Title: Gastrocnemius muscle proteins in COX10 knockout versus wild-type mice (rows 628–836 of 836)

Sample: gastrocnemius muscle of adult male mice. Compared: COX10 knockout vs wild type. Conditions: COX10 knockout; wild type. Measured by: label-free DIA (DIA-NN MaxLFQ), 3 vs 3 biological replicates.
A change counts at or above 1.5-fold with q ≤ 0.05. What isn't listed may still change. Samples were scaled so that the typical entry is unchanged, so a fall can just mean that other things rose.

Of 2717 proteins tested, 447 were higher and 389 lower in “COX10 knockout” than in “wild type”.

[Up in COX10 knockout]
gene_name	name	fold_change	consistent_replicates
Arl2	ADP-ribosylation factor-like protein 2	1.8x	3/3
Iqgap1	Ras GTPase-activating-like protein IQGAP1	1.8x	3/3
Timm21	Mitochondrial import inner membrane translocase subunit Tim21	1.8x	3/3
Ndufaf6	NADH dehydrogenase (ubiquinone) complex I, assembly factor 6	1.8x	3/3
Agk	Acylglycerol kinase, mitochondrial	1.8x	3/3
Uchl1	Ubiquitin carboxyl-terminal hydrolase isozyme L1	1.8x	3/3
Atp5me	ATP synthase F(0) complex subunit e, mitochondrial	1.8x	3/3
Parl	Presenilin-associated rhomboid-like protein, mitochondrial	1.8x	3/3
Ndufaf1	Complex I intermediate-associated protein 30, mitochondrial	1.8x	3/3
Ecsit	Evolutionarily conserved signaling intermediate in Toll pathway, mitochondrial	1.8x	3/3
Xdh	Xanthine dehydrogenase/oxidase	1.8x	3/3
Slc25a42	Mitochondrial coenzyme A transporter SLC25A42	1.8x	3/3
Acot13	Acyl-coenzyme A thioesterase 13	1.8x	3/3
Phb2	Prohibitin-2	1.8x	3/3
Pnp	Purine nucleoside phosphorylase	1.8x	3/3
Echdc3	Enoyl-CoA hydratase domain-containing protein 3, mitochondrial	1.8x	3/3
Crat	Carnitine O-acetyltransferase	1.8x	3/3
Ca2	Carbonic anhydrase 2	1.8x	3/3
Rmdn1	Regulator of microtubule dynamics protein 1	1.8x	3/3
Wfs1	Wolframin	1.8x	3/3
Pitrm1	Presequence protease, mitochondrial	1.8x	3/3
Niban1	Protein Niban 1	1.8x	3/3
Slc25a11	Mitochondrial 2-oxoglutarate/malate carrier protein	1.8x	3/3
Cd163	Scavenger receptor cysteine-rich type 1 protein M130	1.8x	3/3
Arpc1b	Actin-related protein 2/3 complex subunit 1B	1.8x	3/3
Idh3g	Isocitrate dehydrogenase [NAD] subunit gamma 1, mitochondrial	1.7x	3/3
Hrg	Histidine-rich glycoprotein	1.7x	3/3
Clybl	Citramalyl-CoA lyase, mitochondrial	1.7x	3/3
Itih2	Inter-alpha-trypsin inhibitor heavy chain H2	1.7x	3/3
Sdr39u1	Epimerase family protein SDR39U1	1.7x	3/3
Cutc	Copper homeostasis protein cutC homolog	1.7x	3/3
Oat	Ornithine aminotransferase, mitochondrial	1.7x	3/3
Tmem11	Transmembrane protein 11, mitochondrial	1.7x	3/3
Atp5f1a	ATP synthase F(1) complex subunit alpha, mitochondrial	1.7x	3/3
Cp	Ceruloplasmin	1.7x	3/3
Sh3bgrl	Adapter Sh3bgrl	1.7x	3/3
Fabp3	Fatty acid-binding protein, heart	1.7x	3/3
Hsd17b8	(3R)-3-hydroxyacyl-CoA dehydrogenase	1.7x	3/3
Fabp4	Fatty acid-binding protein, adipocyte	1.7x	3/3
Tomm70	Mitochondrial import receptor subunit TOM70	1.7x	3/3
Xirp1	Xin actin-binding repeat-containing protein 1	1.7x	3/3
Uqcrc2	Cytochrome b-c1 complex subunit 2, mitochondrial	1.7x	3/3
Mrpl38	Large ribosomal subunit protein mL38	1.7x	3/3
Eif2b4	Translation initiation factor eIF2B subunit delta	1.7x	3/3
Elac2	Zinc phosphodiesterase ELAC protein 2	1.7x	3/3
Sirt5	NAD-dependent protein deacylase sirtuin-5, mitochondrial	1.7x	3/3
Adprhl1	Inactive ADP-ribosyltransferase ARH2	1.7x	3/3
Bckdhb	2-oxoisovalerate dehydrogenase subunit beta, mitochondrial	1.7x	3/3
Etfb	Electron transfer flavoprotein subunit beta	1.7x	3/3
Cbr4	3-oxoacyl-[acyl-carrier-protein] reductase	1.7x	3/3
Slc25a3	Solute carrier family 25 member 3	1.7x	3/3
Mccc2	Methylcrotonoyl-CoA carboxylase beta chain, mitochondrial	1.7x	3/3
Uqcc1	Ubiquinol-cytochrome c reductase complex assembly factor 1	1.7x	3/3
Cisd3	CDGSH iron-sulfur domain-containing protein 3, mitochondrial	1.7x	3/3
Ociad1	OCIA domain-containing protein 1	1.7x	3/3
Qrsl1	Glutamyl-tRNA(Gln) amidotransferase subunit A, mitochondrial	1.7x	3/3
Acy3	N-acyl-aromatic-L-amino acid amidohydrolase (carboxylate-forming)	1.7x	3/3
Mybbp1a	Myb-binding protein 1A	1.7x	3/3
Oxa1l	Mitochondrial inner membrane protein OXA1L	1.7x	3/3
Tars2	Threonine--tRNA ligase, mitochondrial	1.7x	3/3
Arhgap1	Rho GTPase-activating protein 1	1.7x	3/3
Ptges2	Prostaglandin E synthase 2	1.7x	3/3
Txndc5	Thioredoxin domain-containing protein 5	1.7x	3/3
Lrba	Lipopolysaccharide-responsive and beige-like anchor protein	1.7x	3/3
Kyat3	Kynurenine--oxoglutarate transaminase 3	1.7x	3/3
Steap4	Metalloreductase STEAP4	1.7x	3/3
Ca14	Carbonic anhydrase 14	1.7x	3/3
Rpl3	Large ribosomal subunit protein uL3	1.7x	3/3
Hk1	Hexokinase-1	1.7x	3/3
Serpind1	Heparin cofactor 2	1.7x	3/3
Lamtor2	Ragulator complex protein LAMTOR2	1.6x	3/3
Decr1	2,4-dienoyl-CoA reductase [(3E)-enoyl-CoA-producing], mitochondrial	1.6x	3/3
Ptgr3	Prostaglandin reductase-3	1.6x	3/3
Mtx1	Metaxin-1	1.6x	3/3
Cars2	Probable cysteine--tRNA ligase, mitochondrial	1.6x	3/3
Mmab	Corrinoid adenosyltransferase MMAB	1.6x	3/3
Acsl1	Long-chain-fatty-acid--CoA ligase 1	1.6x	3/3
F2	Prothrombin	1.6x	3/3
Ywhaq	14-3-3 protein theta	1.6x	3/3
Anxa1	Annexin A1	1.6x	3/3
Myo1b	Unconventional myosin-Ib	1.6x	3/3
Gstk1	Glutathione S-transferase kappa 1	1.6x	3/3
Stat3	Signal transducer and activator of transcription 3	1.6x	3/3
Fscn1	Fascin	1.6x	3/3
Oxsm	3-oxoacyl-[acyl-carrier-protein] synthase, mitochondrial	1.6x	3/3
Ctnnd1	Catenin delta-1	1.6x	3/3
Mgll	Monoglyceride lipase	1.6x	3/3
Atp5f1d	ATP synthase F(1) complex subunit delta, mitochondrial	1.6x	3/3
Uqcrc1	Cytochrome b-c1 complex subunit 1, mitochondrial	1.6x	3/3
Ssbp1	Single-stranded DNA-binding protein, mitochondrial	1.6x	3/3
Glud1	Glutamate dehydrogenase 1, mitochondrial	1.6x	3/3
Acad8	Isobutyryl-CoA dehydrogenase, mitochondrial	1.6x	3/3
Ipo4	Importin-4	1.6x	3/3
Ranbp1	Ran-specific GTPase-activating protein	1.6x	3/3
Alb	Albumin	1.6x	3/3
Pls3	Plastin-3	1.6x	3/3
Tomm40	Mitochondrial import receptor subunit TOM40 homolog	1.6x	3/3
Ppp1r12a	Protein phosphatase 1 regulatory subunit 12A	1.6x	3/3
Timm17b	Mitochondrial import inner membrane translocase subunit Tim17-B	1.6x	3/3
Fh	Fumarate hydratase, mitochondrial	1.6x	3/3
Eif4a1	Eukaryotic initiation factor 4A-I	1.6x	3/3
Anxa4	Annexin A4	1.6x	3/3
Mccc1	Methylcrotonoyl-CoA carboxylase subunit alpha, mitochondrial	1.6x	3/3
Hccs	Holocytochrome c-type synthase	1.6x	3/3
Vat1	Synaptic vesicle membrane protein VAT-1 homolog	1.6x	3/3
Pabpc1	Polyadenylate-binding protein 1	1.6x	3/3
Lrpprc	Leucine-rich PPR motif-containing protein, mitochondrial	1.6x	3/3
Tex264	Testis-expressed protein 264 homolog	1.6x	3/3
Anxa5	Annexin A5	1.6x	3/3
Spryd4	SPRY domain-containing protein 4	1.6x	3/3
Pdha1	Pyruvate dehydrogenase E1 component subunit alpha, somatic form, mitochondrial	1.6x	3/3
Cpq	Carboxypeptidase Q	1.6x	3/3
Pnpt1	Polyribonucleotide nucleotidyltransferase 1, mitochondrial	1.6x	3/3
Spcs3	Signal peptidase complex subunit 3	1.6x	3/3
Ogdh	2-oxoglutarate dehydrogenase complex component E1	1.5x	3/3
Tubb2a/Tubb2b	Tubulin beta-2A chain	1.5x	3/3
Fahd2a	Oxaloacetate tautomerase Fahd2a, mitochondrial	1.5x	3/3
Acad10	Acyl-CoA dehydrogenase family member 10	1.5x	3/3
Agpat3	1-acyl-sn-glycerol-3-phosphate acyltransferase gamma	1.5x	3/3
Pzp	Pregnancy zone protein	1.5x	3/3
Clpp	ATP-dependent Clp protease proteolytic subunit, mitochondrial	1.5x	3/3
Cs	Citrate synthase, mitochondrial	1.5x	3/3
Chchd3	MICOS complex subunit Mic19	1.5x	3/3
Prdx3	Thioredoxin-dependent peroxide reductase, mitochondrial	1.5x	3/3
Dhrs4	Dehydrogenase/reductase SDR family member 4	1.5x	3/3
Blvrb	Flavin reductase (NADPH)	1.5x	3/3
Sf3b1	Splicing factor 3B subunit 1	1.5x	3/3

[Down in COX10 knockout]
gene	protein	fold_change	consistent_replicates
Rab12	Ras-related protein Rab-12	1.7x	3/3
Srl	Sarcalumenin	1.6x	3/3
Nexn	Nexilin	1.6x	3/3
Pmm2	Phosphomannomutase 2	1.6x	3/3
Ndrg2	Protein NDRG2	1.6x	3/3
Acp1	Low molecular weight phosphotyrosine protein phosphatase	1.6x	3/3
Emc1	ER membrane protein complex subunit 1	1.6x	3/3
Mavs	Mitochondrial antiviral-signaling protein	1.6x	3/3
Fsd2	Fibronectin type III and SPRY domain-containing protein 2	1.6x	3/3
Ufc1	Ubiquitin-fold modifier-conjugating enzyme 1	1.6x	3/3
Ppp2cb/Ppp2ca	Serine/threonine-protein phosphatase 2A catalytic subunit beta isoform	1.6x	3/3
Tbc1d9b	TBC1 domain family member 9B	1.6x	3/3
Usp10	Ubiquitin carboxyl-terminal hydrolase 10	1.6x	3/3
Dysf	Dysferlin	1.6x	3/3
Npepps	Puromycin-sensitive aminopeptidase	1.6x	3/3
Kif1b	Kinesin-like protein KIF1B	1.6x	3/3
Abcf3	ATP-binding cassette sub-family F member 3	1.6x	3/3
Eif4a2	Eukaryotic initiation factor 4A-II	1.6x	3/3
Nit2	Omega-amidase NIT2	1.6x	3/3
Strap	Serine-threonine kinase receptor-associated protein	1.6x	3/3
Naprt	Nicotinate phosphoribosyltransferase	1.6x	3/3
Gsk3a/Gsk3b	Glycogen synthase kinase-3 alpha	1.6x	3/3
Prkaca/Prkacb	cAMP-dependent protein kinase catalytic subunit alpha	1.6x	3/3
Ehbp1l1	EH domain-binding protein 1-like protein 1	1.6x	3/3
Ube2n	Ubiquitin-conjugating enzyme E2 N	1.6x	3/3
Blvra	Biliverdin reductase A	1.6x	3/3
Plekhf1	Pleckstrin homology domain-containing family F member 1	1.6x	3/3
Qdpr	Dihydropteridine reductase	1.6x	3/3
Pgm2l1	Glucose 1,6-bisphosphate synthase	1.6x	3/3
Lancl2	LanC-like protein 2	1.6x	3/3
Sumo2	Small ubiquitin-related modifier 2	1.6x	3/3
Mypn	Myopalladin	1.6x	3/3
Tomm34	Mitochondrial import receptor subunit TOM34	1.6x	3/3
Stt3a	Dolichyl-diphosphooligosaccharide--protein glycosyltransferase subunit STT3A	1.6x	3/3
Anxa7	Annexin A7	1.6x	3/3
Adsl	Adenylosuccinate lyase	1.6x	3/3
Cops3	COP9 signalosome complex subunit 3	1.6x	3/3
Diaph1	Protein diaphanous homolog 1	1.6x	3/3
Fkbp3	Peptidyl-prolyl cis-trans isomerase FKBP3	1.6x	3/3
Atic	Bifunctional purine biosynthesis protein ATIC	1.6x	3/3
Hras	GTPase HRas	1.6x	3/3
Ptpn11	Tyrosine-protein phosphatase non-receptor type 11	1.6x	3/3
Palld	Palladin	1.6x	3/3
Ado	2-aminoethanethiol dioxygenase	1.6x	3/3
Ddb1	DNA damage-binding protein 1	1.6x	3/3
Nudt3	Diphosphoinositol polyphosphate phosphohydrolase 1	1.6x	3/3
Mknk1	MAP kinase-interacting serine/threonine-protein kinase 1	1.6x	3/3
Stt3b	Dolichyl-diphosphooligosaccharide--protein glycosyltransferase subunit STT3B	1.6x	3/3
Ube2m	NEDD8-conjugating enzyme Ubc12	1.6x	3/3
Mcts1	Malignant T-cell-amplified sequence 1	1.6x	3/3
Psmd9	26S proteasome non-ATPase regulatory subunit 9	1.6x	3/3
Rbbp9	Serine hydrolase RBBP9	1.6x	3/3
Ddx3x	ATP-dependent RNA helicase DDX3X	1.6x	3/3
Farsb	Phenylalanine--tRNA ligase beta subunit	1.6x	3/3
Mapre3	Microtubule-associated protein RP/EB family member 3	1.6x	3/3
Abhd16a	Phosphatidylserine lipase ABHD16A	1.6x	3/3
Gnas	Guanine nucleotide-binding protein G(s) subunit alpha isoforms short	1.6x	3/3
Abce1	ATP-binding cassette sub-family E member 1	1.6x	3/3
Cops5	COP9 signalosome complex subunit 5	1.6x	3/3
Serpinb6	Serpin B6	1.6x	3/3
Nudcd1	NudC domain-containing protein 1	1.6x	3/3
Ldb3	LIM domain-binding protein 3	1.5x	3/3
Cyth1	Cytohesin-1	1.5x	3/3
Snx27	Sorting nexin-27	1.5x	3/3
Anxa11	Annexin A11	1.5x	3/3
Macrod1	ADP-ribose glycohydrolase MACROD1	1.5x	3/3
Mthfd1	C-1-tetrahydrofolate synthase, cytoplasmic	1.5x	3/3
Syne1	Nesprin-1	1.5x	3/3
Ywhag	14-3-3 protein gamma	1.5x	3/3
Ano10	Anoctamin-10	1.5x	3/3
Gmps	GMP synthase [glutamine-hydrolyzing]	1.5x	3/3
Glrx3	Glutaredoxin-3	1.5x	3/3
Czib	CXXC motif containing zinc binding protein	1.5x	3/3
Usp5	Ubiquitin carboxyl-terminal hydrolase 5	1.5x	3/3
Snta1	Alpha-1-syntrophin	1.5x	3/3
Txlnb	Beta-taxilin	1.5x	3/3
Ppp5c	Serine/threonine-protein phosphatase 5	1.5x	3/3
Mlf2	Myeloid leukemia factor 2	1.5x	3/3
Ube2l3	Ubiquitin-conjugating enzyme E2 L3	1.5x	3/3
Mtap	S-methyl-5'-thioadenosine phosphorylase	1.5x	3/3
Vcp	Transitional endoplasmic reticulum ATPase	1.5x	3/3
Klc2	Kinesin light chain 2	1.5x	3/3